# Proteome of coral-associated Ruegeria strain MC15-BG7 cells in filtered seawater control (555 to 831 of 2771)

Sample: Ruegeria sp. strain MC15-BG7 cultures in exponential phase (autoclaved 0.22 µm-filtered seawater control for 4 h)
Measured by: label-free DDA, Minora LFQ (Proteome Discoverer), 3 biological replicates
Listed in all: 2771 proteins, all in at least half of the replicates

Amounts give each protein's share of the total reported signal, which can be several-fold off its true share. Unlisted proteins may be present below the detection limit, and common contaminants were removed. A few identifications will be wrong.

| id | protein name | amount (%) |
| --- | --- | --- |
| B4_03990 | Energy-dependent translational throttle protein EttA | 0.027 |
| BG7_01270 | Enoyl-[acyl-carrier-protein] reductase | 0.026 |
| BG7_02673 | 50S ribosomal protein L1 | 0.026 |
| A5_02038 | Iron-sulfur cluster carrier protein | 0.026 |
| BG7_01034 | Carbamate kinase 1 | 0.026 |
| BG7_00744 | hypothetical protein | 0.026 |
| A5_00438 | Protein GrpE | 0.026 |
| B4_01427 | NADH-quinone oxidoreductase subunit D | 0.026 |
| BG7_00524 | Periplasmic serine endoprotease DegP | 0.026 |
| B4_01129 | Outer membrane protein assembly factor BamD | 0.026 |
| BG7_03115 | hypothetical protein | 0.026 |
| BG7_03335 | Serine--tRNA ligase | 0.026 |
| BG7_03395 | 1-deoxy-D-xylulose-5-phosphate synthase | 0.026 |
| A5_04329 | Trifunctional nucleotide phosphoesterase protein YfkN | 0.026 |
| A5_00811 | Exodeoxyribonuclease III | 0.026 |
| BG7_01442 | hypothetical protein | 0.026 |
| A5_03617 | Tryptophan--tRNA ligase | 0.025 |
| BG7_01594 | hypothetical protein | 0.025 |
| BG7_03368 | Nitrogen regulatory protein P-II | 0.025 |
| B4_02173 | hypothetical protein | 0.025 |
| B4_02157 | hypothetical protein | 0.025 |
| BG7_03509 | Chaperone SurA | 0.025 |
| B4_02307 | cytosol aminopeptidase | 0.025 |
| BG7_00451 | Oligoendopeptidase F, plasmid | 0.025 |
| B4_04949 | Transcriptional regulatory protein WalR | 0.025 |
| B4_00834 | Acetyl-coenzyme A carboxylase carboxyl transferase subunit beta | 0.025 |
| BG7_01225 | Outer membrane protein assembly factor BamA | 0.025 |
| B4_03088 | Homogentisate 1,2-dioxygenase | 0.025 |
| BG7_03291 | Poly(3-hydroxyalkanoate) polymerase subunit PhaC | 0.025 |
| B4_01920 | C4-dicarboxylate transport transcriptional regulatory protein DctD | 0.025 |
| BG7_03540 | Sec-independent protein translocase protein TatB | 0.025 |
| BG7_04220 | hypothetical protein | 0.025 |
| BG7_00566 | hypothetical protein | 0.025 |
| BG7_01621 | Tryptophan--tRNA ligase | 0.025 |
| BG7_02264 | Arginine biosynthesis bifunctional protein ArgJ | 0.025 |
| B4_02981 | putative 3-hydroxybutyryl-CoA dehydrogenase | 0.025 |
| A5_00804 | Leucine--tRNA ligase | 0.025 |
| A5_00889 | Cbb3-type cytochrome c oxidase subunit CcoP | 0.025 |
| BG7_03633 | hypothetical protein | 0.025 |
| BG7_02518 | 2,3,4,5-tetrahydropyridine-2,6-dicarboxylate N-succinyltransferase | 0.025 |
| B4_02526 | Aconitate hydratase A | 0.025 |
| BG7_03419 | hypothetical protein | 0.025 |
| A5_02173 | Translation initiation factor IF-3 | 0.025 |
| BG7_04420 | hypothetical protein | 0.024 |
| A5_02410 | Protein RecA | 0.024 |
| BG7_03114 | hypothetical protein | 0.024 |
| B4_04848 | Glycine dehydrogenase (decarboxylating) | 0.024 |
| BG7_01334 | putative 3-hydroxybutyryl-CoA dehydrogenase | 0.024 |
| B4_03890 | 2-oxoglutarate dehydrogenase E1 component | 0.024 |
| BG7_01104 | hypothetical protein | 0.024 |
| BG7_04467 | hypothetical protein | 0.024 |
| BG7_03530 | 3-oxoacyl-[acyl-carrier-protein] reductase FabG | 0.024 |
| BG7_03675 | hypothetical protein | 0.024 |
| B4_02746 | hypothetical protein | 0.024 |
| BG7_00421 | Formylaminopyrimidine-binding protein | 0.024 |
| B4_01666 | RNA polymerase sigma factor RpoH | 0.024 |
| A5_01997 | hypothetical protein | 0.024 |
| B4_02403 | hypothetical protein | 0.024 |
| B4_03803 | Phthiocerol synthesis polyketide synthase type I PpsC | 0.024 |
| BG7_04247 | Bifunctional aspartate aminotransferase and L-aspartate beta-decarboxylase | 0.024 |
| BG7_00852 | hypothetical protein | 0.024 |
| B4_00106 | 4-hydroxy-tetrahydrodipicolinate synthase | 0.024 |
| A5_00494 | Aspartate-semialdehyde dehydrogenase 2 | 0.023 |
| BG7_00279 | Protein QmcA | 0.023 |
| B4_02581 | Precorrin-8X methylmutase | 0.023 |
| BG7_00275 | Lon protease | 0.023 |
| BG7_01604 | Dipeptidyl carboxypeptidase | 0.023 |
| A5_03160 | D-alanyl-D-alanine carboxypeptidase DacC | 0.023 |
| BG7_02719 | 30S ribosomal protein S13 | 0.023 |
| B4_04444 | ATP-dependent protease ATPase subunit HslU | 0.023 |
| A5_00631 | hypothetical protein | 0.023 |
| BG7_02372 | Peroxide stress resistance protein YaaA | 0.023 |
| B4_01691 | O-acetyl-L-homoserine sulfhydrylase | 0.023 |
| A5_01739 | Acetyl-coenzyme A synthetase | 0.023 |
| B4_02707 | ATP-dependent Clp protease ATP-binding subunit ClpX | 0.023 |
| BG7_02473 | putative zinc protease | 0.023 |
| A5_00468 | Chaperone protein DnaJ | 0.023 |
| BG7_04059 | Oligopeptide transport ATP-binding protein OppD | 0.023 |
| B4_04851 | Solute-binding protein | 0.023 |
| BG7_03677 | Multidrug export protein EmrA | 0.023 |
| BG7_03381 | Malonyl CoA-acyl carrier protein transacylase | 0.023 |
| A5_00372 | hypothetical protein | 0.022 |
| BG7_03374 | hypothetical protein | 0.022 |
| BG7_01119 | Glucose-6-phosphate 1-dehydrogenase | 0.022 |
| BG7_00391 | Ornithine cyclodeaminase | 0.022 |
| B4_03617 | hypothetical protein | 0.022 |
| BG7_02013 | Beta sliding clamp | 0.022 |
| BG7_03209 | Trifunctional nucleotide phosphoesterase protein YfkN | 0.022 |
| A5_02010 | O-acetyl-L-homoserine sulfhydrylase | 0.022 |
| BG7_00184 | hypothetical protein | 0.022 |
| B4_01424 | NADH-quinone oxidoreductase chain 5 | 0.022 |
| B4_01812 | GMP synthase [glutamine-hydrolyzing] | 0.022 |
| A5_00365 | hypothetical protein | 0.022 |
| BG7_00444 | RNA polymerase-binding transcription factor CarD | 0.022 |
| BG7_00385 | Inner membrane protein YiaV | 0.022 |
| A5_00062 | 2-amino-3-ketobutyrate coenzyme A ligase | 0.022 |
| BG7_02626 | 4-hydroxy-tetrahydrodipicolinate synthase | 0.022 |
| BG7_01177 | ATP-dependent zinc metalloprotease FtsH | 0.022 |
| BG7_02723 | hypothetical protein | 0.021 |
| BG7_00870 | hypothetical protein | 0.021 |
| BG7_02079 | Glutarate-semialdehyde dehydrogenase | 0.021 |
| BG7_01268 | 3-hydroxydecanoyl-[acyl-carrier-protein] dehydratase | 0.021 |
| B4_01267 | Outer membrane efflux protein BepC | 0.021 |
| BG7_03660 | hypothetical protein | 0.021 |
| A5_00702 | Manganese transport system ATP-binding protein MntB | 0.021 |
| B4_00733 | Disulfide-bond oxidoreductase YghU | 0.021 |
| A5_02235 | hypothetical protein | 0.021 |
| B4_01661 | hypothetical protein | 0.021 |
| BG7_04325 | hypothetical protein | 0.021 |
| BG7_01897 | Aconitate hydratase B | 0.021 |
| A5_00659 | Ribokinase | 0.021 |
| BG7_01427 | Homogentisate 1,2-dioxygenase | 0.021 |
| BG7_00067 | Acyl-[acyl-carrier-protein]--UDP-N-acetylglucosamine O-acyltransferase | 0.021 |
| B4_04647 | 3-isopropylmalate dehydratase large subunit | 0.021 |
| A5_03594 | Cell shape-determining protein MreB | 0.021 |
| A5_00380 | Photosynthetic apparatus regulatory protein RegA | 0.021 |
| BG7_00244 | hypothetical protein | 0.021 |
| A5_00684 | Ribosome-binding factor A | 0.021 |
| BG7_04082 | hypothetical protein | 0.021 |
| BG7_04188 | Na(+)-translocating NADH-quinone reductase subunit A | 0.021 |
| BG7_02808 | Efflux pump periplasmic linker BepF | 0.021 |
| BG7_02650 | Cytochrome c-552 | 0.021 |
| BG7_04087 | Serine/threonine-protein kinase PknD | 0.021 |
| A5_03213 | Acyl-CoA dehydrogenase, short-chain specific | 0.02 |
| BG7_00033 | hypothetical protein | 0.02 |
| A5_00633 | hypothetical protein | 0.02 |
| B4_00120 | hypothetical protein | 0.02 |
| BG7_02625 | hypothetical protein | 0.02 |
| B4_01710 | Tungstate-binding protein TupA | 0.02 |
| BG7_00514 | Ferredoxin-6 | 0.02 |
| B4_00703 | Carbamoyl-phosphate synthase large chain | 0.02 |
| B4_01929 | Fructose-bisphosphate aldolase class 1 | 0.02 |
| A5_03191 | NADH-quinone oxidoreductase chain 3 | 0.02 |
| B4_02435 | Dihydrolipoyl dehydrogenase | 0.02 |
| BG7_00127 | hypothetical protein | 0.02 |
| B4_04635 | Aromatic-amino-acid aminotransferase | 0.02 |
| A5_03188 | NADH-quinone oxidoreductase subunit I | 0.02 |
| B4_02628 | 3-methylmercaptopropionyl-CoA dehydrogenase | 0.02 |
| B4_02167 | Glutamate--tRNA ligase | 0.02 |
| BG7_03999 | hypothetical protein | 0.02 |
| BG7_00162 | hypothetical protein | 0.02 |
| BG7_03475 | hypothetical protein | 0.02 |
| B4_02916 | 3-oxoacyl-[acyl-carrier-protein] synthase 1 | 0.02 |
| A5_02378 | hypothetical protein | 0.02 |
| BG7_00929 | hypothetical protein | 0.02 |
| BG7_04266 | hypothetical protein | 0.02 |
| B4_00727 | Phosphomannomutase/phosphoglucomutase | 0.02 |
| A5_01520 | Aspartate--tRNA(Asp/Asn) ligase | 0.019 |
| BG7_03656 | dTDP-4-dehydrorhamnose reductase | 0.019 |
| A5_01435 | Histidine--tRNA ligase | 0.019 |
| A5_01883 | CTP synthase | 0.019 |
| BG7_00811 | Cell division protein FtsZ | 0.019 |
| A5_02805 | Sarcosine oxidase subunit beta | 0.019 |
| A5_02216 | Putative 3-oxopropanoate dehydrogenase | 0.019 |
| A5_01294 | Phosphoenolpyruvate carboxykinase (ATP) | 0.019 |
| BG7_04319 | hypothetical protein | 0.019 |
| B4_01836 | Carbon monoxide dehydrogenase large chain | 0.019 |
| B4_01101 | Pyruvate carboxylase | 0.019 |
| BG7_02262 | Protein translocase subunit SecA | 0.019 |
| A5_02405 | GTP-binding protein TypA/BipA | 0.019 |
| A5_01439 | hypothetical protein | 0.019 |
| BG7_01698 | Transcription elongation factor GreA | 0.019 |
| BG7_02997 | Putative alkyl/aryl-sulfatase YjcS | 0.019 |
| B4_01040 | Propionyl-CoA carboxylase beta chain | 0.019 |
| B4_01329 | hypothetical protein | 0.019 |
| A5_00419 | hypothetical protein | 0.018 |
| BG7_02705 | 30S ribosomal protein S17 | 0.018 |
| BG7_01878 | Protein-methionine-sulfoxide reductase catalytic subunit MsrP | 0.018 |
| BG7_03586 | hypothetical protein | 0.018 |
| BG7_01668 | Dihydrolipoyl dehydrogenase 3 | 0.018 |
| A5_00058 | Ubiquinone/menaquinone biosynthesis C-methyltransferase UbiE | 0.018 |
| A5_02364 | Phosphate-specific transport system accessory protein PhoU | 0.018 |
| B4_02074 | hypothetical protein | 0.018 |
| BG7_02022 | 2-amino-3-ketobutyrate coenzyme A ligase | 0.018 |
| A5_00906 | DNA-directed RNA polymerase subunit beta | 0.018 |
| A5_00723 | D-3-phosphoglycerate dehydrogenase | 0.018 |
| A5_02787 | Serine--tRNA ligase | 0.018 |
| B4_02155 | Peptidyl-prolyl cis-trans isomerase D | 0.018 |
| A5_00427 | Transcription termination factor Rho | 0.018 |
| B4_01645 | Ubiquinone hydroxylase UbiL | 0.018 |
| BG7_00520 | Signal recognition particle receptor FtsY | 0.018 |
| B4_03973 | 4-methylaminobutanoate oxidase (formaldehyde-forming) | 0.018 |
| A5_03660 | 2-oxoglutarate dehydrogenase E1 component | 0.018 |
| B4_01361 | NAD(P) transhydrogenase subunit beta | 0.018 |
| A5_00640 | hypothetical protein | 0.018 |
| BG7_03619 | Cysteine desulfuration protein SufE | 0.018 |
| BG7_00145 | hypothetical protein | 0.018 |
| B4_04792 | hypothetical protein | 0.017 |
| A5_00472 | Protein translocase subunit SecA | 0.017 |
| BG7_01892 | Iron uptake protein A1 | 0.017 |
| BG7_00946 | TelA-like protein | 0.017 |
| BG7_01423 | Iron-sulfur cluster carrier protein | 0.017 |
| BG7_01881 | Chaperone protein ClpB | 0.017 |
| B4_04661 | hypothetical protein | 0.017 |
| B4_01781 | Uridylate kinase | 0.017 |
| BG7_00587 | Fructose-1,6-bisphosphatase class 2 | 0.017 |
| B4_03886 | Dihydrolipoyl dehydrogenase 3 | 0.017 |
| B4_04346 | Lipoamide acyltransferase component of branched-chain alpha-keto acid dehydrogenase complex | 0.017 |
| A5_04144 | hypothetical protein | 0.017 |
| BG7_03639 | Enoyl-[acyl-carrier-protein] reductase | 0.017 |
| BG7_03968 | D-allose-binding periplasmic protein | 0.017 |
| BG7_02472 | putative zinc protease | 0.017 |
| B4_00734 | hypothetical protein | 0.017 |
| B4_03967 | 2-isopropylmalate synthase | 0.017 |
| B4_02082 | Alanine--tRNA ligase | 0.017 |
| BG7_04333 | hypothetical protein | 0.017 |
| A5_03534 | Dihydroanticapsin 7-dehydrogenase | 0.017 |
| BG7_00200 | hypothetical protein | 0.017 |
| A5_02678 | Peptide chain release factor RF2 | 0.017 |
| B4_01360 | NAD(P) transhydrogenase subunit alpha | 0.017 |
| BG7_02193 | Transcription termination factor Rho | 0.017 |
| BG7_04161 | S-formylglutathione hydrolase | 0.017 |
| A5_00436 | Ribonuclease PH | 0.017 |
| BG7_02365 | hypothetical protein | 0.017 |
| B4_00977 | Glutathione import ATP-binding protein GsiA | 0.017 |
| B4_03489 | NAD/NADP-dependent betaine aldehyde dehydrogenase | 0.016 |
| BG7_00922 | Histidinol-phosphatase | 0.016 |
| A5_01546 | hypothetical protein | 0.016 |
| B4_04715 | Transcription termination/antitermination protein NusA | 0.016 |
| BG7_01735 | Phthiocerol synthesis polyketide synthase type I PpsC | 0.016 |
| A5_04139 | Serine/threonine-protein kinase PknD | 0.016 |
| B4_03010 | Pyridoxine 5'-phosphate synthase | 0.016 |
| B4_04424 | Chromosome-partitioning protein ParB | 0.016 |
| A5_01413 | Putative 2-hydroxyacid dehydrogenase | 0.016 |
| B4_03710 | Disulfide-bond oxidoreductase YfcG | 0.016 |
| B4_01374 | Hippurate hydrolase | 0.016 |
| BG7_04393 | hypothetical protein | 0.016 |
| A5_02252 | Ribonuclease E | 0.016 |
| BG7_02295 | HTH-type transcriptional regulator GntR | 0.016 |
| B4_02045 | hypothetical protein | 0.016 |
| A5_03354 | DNA topoisomerase 1 | 0.016 |
| B4_02589 | Hydrogenobyrinate a,c-diamide synthase | 0.016 |
| BG7_02700 | 30S ribosomal protein S8 | 0.016 |
| BG7_03307 | hypothetical protein | 0.016 |
| BG7_00575 | RNA polymerase sigma factor RpoD | 0.016 |
| A5_01755 | Disulfide-bond oxidoreductase YfcG | 0.016 |
| BG7_01739 | Polyphosphate:NDP phosphotransferase 1 | 0.016 |
| B4_04793 | hypothetical protein | 0.016 |
| B4_02633 | Fatty acid oxidation complex subunit alpha | 0.016 |
| B4_02835 | Holliday junction ATP-dependent DNA helicase RuvB | 0.016 |
| B4_02228 | DNA-binding transcriptional regulator NtrC | 0.016 |
| A5_01465 | ATP synthase subunit alpha | 0.016 |
| BG7_01377 | Cystathionine beta-lyase PatB | 0.016 |
| BG7_00005 | LexA repressor | 0.016 |
| BG7_01169 | hypothetical protein | 0.016 |
| A5_03387 | Holliday junction ATP-dependent DNA helicase RuvB | 0.016 |
| B4_00915 | Isocitrate dehydrogenase | 0.016 |
| B4_00122 | hypothetical protein | 0.016 |
| A5_01576 | hypothetical protein | 0.016 |
| BG7_03182 | Acetyl-coenzyme A synthetase | 0.016 |
| A5_02623 | ABC transporter ATP-binding protein uup | 0.016 |
| BG7_02721 | DNA-directed RNA polymerase subunit alpha | 0.016 |
| BG7_04392 | hypothetical protein | 0.015 |
| B4_01600 | Periplasmic serine endoprotease DegP | 0.015 |
| BG7_00805 | hypothetical protein | 0.015 |
| B4_04881 | 2,3,4,5-tetrahydropyridine-2,6-dicarboxylate N-succinyltransferase | 0.015 |
| A5_01906 | Signal recognition particle receptor FtsY | 0.015 |
| BG7_00340 | Uridylate kinase | 0.015 |
| B4_03487 | Deoxyribose-phosphate aldolase | 0.015 |
| A5_02766 | Adenylosuccinate lyase | 0.015 |
| B4_03910 | Succinate dehydrogenase flavoprotein subunit | 0.015 |
| BG7_01999 | hypothetical protein | 0.015 |
| B4_02224 | Trk system potassium uptake protein TrkA | 0.015 |
| BG7_00008 | Indole-3-glycerol phosphate synthase | 0.015 |
| A5_02505 | D-beta-hydroxybutyrate dehydrogenase | 0.015 |
| BG7_00948 | hypothetical protein | 0.015 |
| BG7_00043 | hypothetical protein | 0.015 |
| A5_00173 | Orotidine 5'-phosphate decarboxylase | 0.015 |
| B4_02648 | Acetyl-coenzyme A synthetase | 0.015 |
| B4_02069 | putative ATP-dependent transporter SufC | 0.015 |
| BG7_01341 | Transcriptional regulatory protein CreB | 0.015 |
| BG7_00431 | NAD-dependent dihydropyrimidine dehydrogenase subunit PreT | 0.015 |
| BG7_02020 | Beta-ketothiolase BktB | 0.015 |
| A5_03373 | Bifunctional protein FolD protein | 0.015 |
| A5_02823 | Transcription antitermination protein NusB | 0.015 |
| B4_01759 | Transcriptional regulatory protein CusR | 0.015 |
| B4_02150 | hypothetical protein | 0.015 |